# RPL39P5 (Putative ribosomal protein eL39-like 5), Homo sapiens [Q59GN2]

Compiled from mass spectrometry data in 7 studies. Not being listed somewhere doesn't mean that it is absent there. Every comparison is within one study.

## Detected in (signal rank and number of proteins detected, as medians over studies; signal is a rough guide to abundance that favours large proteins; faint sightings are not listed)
  aortic smooth muscle cells: #280 of 5300 (1 study)
  intestine: #830 of 2600 (1 study)
  BT-549 cells: #1900 of 4800 (1 study)
  Hs 578T cells: #2200 of 5500 (1 study)
  esophagus: #2900 of 6000 (1 study)
  BT-474 cells: #2600 of 4800 (1 study)

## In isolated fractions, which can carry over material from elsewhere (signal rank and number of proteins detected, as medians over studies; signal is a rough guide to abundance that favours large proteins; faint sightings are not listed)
  HEK293T cells, mitochondria: #160 of 2900 (1 study)

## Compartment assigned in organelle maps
  60S ribosome: U2OS cells

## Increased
  human Ff-I01 iPSCs differentiated into hepatocyte-like cells in 2D culture | day 21 of differentiation vs day 0 iPSCs | 2.4-fold (n=3)

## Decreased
  human MCF-7 breast cancer cells FACS-sorted from 3D spheroids | co-culture with neural progenitor cells vs spheroids alone | 1.5-fold (n=4)